**PA5245 (Glyoxalase) in Pseudomonas aeruginosa**

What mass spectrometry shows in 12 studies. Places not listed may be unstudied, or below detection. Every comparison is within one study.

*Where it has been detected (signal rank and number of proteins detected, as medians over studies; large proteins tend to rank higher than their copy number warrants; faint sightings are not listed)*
• cultured cells | rank 280 of 3100 (8 studies, middle half 240 to 320)
• intracellular in epithelial cells (Pseudomonas aeruginosa with Homo sapiens) | rank 690 of 4200 (1 study)
• cultured cells (Pseudomonas aeruginosa with Pseudomonas phage phiKZ) | rank 940 of 3000 (2 studies, 900 to 990)
• cultured cells (Pseudomonas aeruginosa with Pseudomonas phage WCHPA-P1) | rank 1900 of 3400 (1 study)

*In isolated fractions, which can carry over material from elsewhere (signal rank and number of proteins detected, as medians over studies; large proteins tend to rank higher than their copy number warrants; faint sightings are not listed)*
• cultured cells, soluble fraction | rank 180 of 2200 (1 study)
• cultured cells, extracellular vesicles | rank 450 of 1800 (1 study)

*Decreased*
• carbenicillin (4 h) vs untreated 4 h control [Pseudomonas aeruginosa clinical isolate LESB58 grown in cation-adjusted Mueller-Hinton broth]: 1.7× (n=4)

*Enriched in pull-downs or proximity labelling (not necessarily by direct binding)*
• 10 µM D3 probe enrichment vs DMSO [streptavidin enrichments of D3 probe-labelled proteins from Pseudomonas aeruginosa PAO1 cells]: 3.3× (n=4)